## CHLRE_08g368950v5 (3-dehydroquinate synthase, chloroplastic), Chlamydomonas reinhardtii

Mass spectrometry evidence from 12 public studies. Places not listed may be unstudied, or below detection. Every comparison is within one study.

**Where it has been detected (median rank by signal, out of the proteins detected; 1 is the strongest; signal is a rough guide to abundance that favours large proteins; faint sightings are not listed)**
cultured cells — #1100 of 2700 (10 studies, middle half 960 to 1300)

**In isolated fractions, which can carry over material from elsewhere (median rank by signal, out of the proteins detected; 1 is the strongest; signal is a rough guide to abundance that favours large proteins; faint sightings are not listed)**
cilia — #190 of 1100 (1 study)

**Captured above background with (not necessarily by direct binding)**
uL5c-HA pull-down vs untagged control, both at 25 °C — anti-HA pull-downs of plastid ribosomes (uL5c-HA) from Chlamydomonas reinhardtii CC-1690 cells vs anti-HA pull-downs from Chlamydomonas reinhardtii CC-1690 cells without HA-tagged protein — quantified only in L5-HA 25C (n=3)
uL5c-HA pull-down vs untagged control, both after 15 min at 40 °C — anti-HA pull-downs of plastid ribosomes (uL5c-HA) from Chlamydomonas reinhardtii CC-1690 cells vs anti-HA pull-downs from Chlamydomonas reinhardtii CC-1690 cells without HA-tagged protein — quantified only in L5-HA 15 min heat (n=3)
uL5c-HA pull-down vs untagged control, both after 180 min at 40 °C — anti-HA pull-downs of plastid ribosomes (uL5c-HA) from Chlamydomonas reinhardtii CC-1690 cells vs anti-HA pull-downs from Chlamydomonas reinhardtii CC-1690 cells without HA-tagged protein — quantified only in L5-HA 180 min heat (n=3)